Polar metabolites in left ventricle of young human donor hearts (positive-ion targeted LC-MS/MS)

Left ventricular tissue was taken in the operating room from structurally normal donor hearts of people aged 25 or younger. The donors died of non-cardiac causes, and their hearts were suitable for transplantation but were not used. Polar metabolites were extracted from the frozen tissue and measured by targeted hydrophilic-interaction chromatography with tandem mass spectrometry in positive ion mode. The work was part of a wider study of how the human heart changes with age.

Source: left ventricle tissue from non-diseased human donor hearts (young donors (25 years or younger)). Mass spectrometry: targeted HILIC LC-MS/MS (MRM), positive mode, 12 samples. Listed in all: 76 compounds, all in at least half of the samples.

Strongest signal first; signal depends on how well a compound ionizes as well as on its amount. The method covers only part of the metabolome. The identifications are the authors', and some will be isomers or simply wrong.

CAR 2:0; Adenosine; CAR 4:0; Carnitine; Betaine; Glutamic acid; Histidine; Arginine; CAR 5:0; Lysine; Alanine; Taurine; Trimethylamine; Phenylalanine; ADMA; Proline; Spermine; N-Acetylglutamine; Creatine; Leucine or Isoleucine; Uridine; Threonine; Carnosine; Homoserine; trans-4-Hydroxyproline; Acetylcholine; Valine; Tryptophan; Riboflavin; Cytidine.
Tyrosine; Trimethylamine N-oxide; 2-Methylbutyrylcarnitine; Methionine sulfone; Cytosine; Homocysteine; Histamine; Aspartic acid; Choline; Pyridoxine; Ornithine; Methionine; Serine; Asparagine; Glutamine; 5-Aminolevulinic acid; Isoleucine; Leucine; Anserine; Phosphoethanolamine; Kynurenic acid; Norepinephrine; Acetoacetic acid; Cystamine; NG-Monomethylarginine; Phosphocholine; Citrulline; 3-Aminoisobutanoic acid; beta-Alanine; cAMP.
GABA; 3-Methyl-2-oxovaleric acid; Aminoadipic acid; Serotonin; 5-Hydroxyindoleacetic acid; Purine; Glycine; Thiamine; 2'-Deoxycytidine; Deoxycytidine; Thyroxine; Cysteamine; Anandamide; Triiodothyronine; Indole-3-propionic acid; Deoxyadenosine.

Acetylcarnitine, adenosine, butyrylcarnitine and free carnitine rank highest; the carnitines are consistent with the heart's heavy reliance on fatty acid oxidation.